**AATF Apoptosis antagonizing transcription factor, Chlorocebus sabaeus [A0A0D9R1B7]**

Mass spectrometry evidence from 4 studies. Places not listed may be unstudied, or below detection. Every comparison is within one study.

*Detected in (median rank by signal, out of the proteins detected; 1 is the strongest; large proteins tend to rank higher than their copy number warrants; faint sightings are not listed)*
• Vero E6 cells; rank 2500 of 6100 (1 study)
• Vero E6 cells (Chlorocebus sabaeus with Severe acute respiratory syndrome coronavirus 2); rank 2300 of 4400 (3 studies, 1700 to 2300)
• COS-7 cells; rank 3400 of 7900 (1 study)